Title: CRP1, Crp1p, Candida albicans [A0A1D8PEI4]

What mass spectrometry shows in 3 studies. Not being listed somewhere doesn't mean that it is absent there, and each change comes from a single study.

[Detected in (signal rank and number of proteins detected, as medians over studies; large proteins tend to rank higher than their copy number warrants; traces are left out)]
cultured cells [rank 2000 of 3900 (2 studies, 1500 to 2500)]
bone marrow-derived macrophages (Mus musculus with Candida albicans) [rank 3600 of 9300 (1 study)]

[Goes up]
15 min copper stress vs before copper, wild type — Candida albicans cells — 11x (n=3)
60 min copper stress vs before copper, wild type — Candida albicans cells — 10x (n=2)